# cam1, Calmodulin in Schizosaccharomyces pombe [P05933]

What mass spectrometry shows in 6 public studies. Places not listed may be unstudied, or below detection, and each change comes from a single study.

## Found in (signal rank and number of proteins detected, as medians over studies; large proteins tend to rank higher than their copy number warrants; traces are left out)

cultured cells [#430 of 1800 (4 studies, 240 to 790)]

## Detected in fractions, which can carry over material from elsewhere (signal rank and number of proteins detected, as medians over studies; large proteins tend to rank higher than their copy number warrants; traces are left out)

cultured cells, culture medium [#94 of 2800 (1 study)]

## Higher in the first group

phosphate-free medium for 24 h vs before starvation [Schizosaccharomyces pombe whole-cell lysates]: 1.4x